Title: Bos taurus MRPS25, Small ribosomal subunit protein mS25

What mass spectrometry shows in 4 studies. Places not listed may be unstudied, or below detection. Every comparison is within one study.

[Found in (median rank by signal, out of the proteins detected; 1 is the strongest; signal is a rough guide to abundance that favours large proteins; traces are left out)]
granulosa cells	no. 2600 of 4100 (1 study)
myoblasts	no. 2800 of 4800 (1 study)
kidney	no. 3200 of 5200 (1 study)

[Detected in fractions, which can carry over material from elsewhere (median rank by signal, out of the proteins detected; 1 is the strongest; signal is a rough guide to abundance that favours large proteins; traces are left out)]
heart, mitochondria	no. 710 of 3500 (1 study)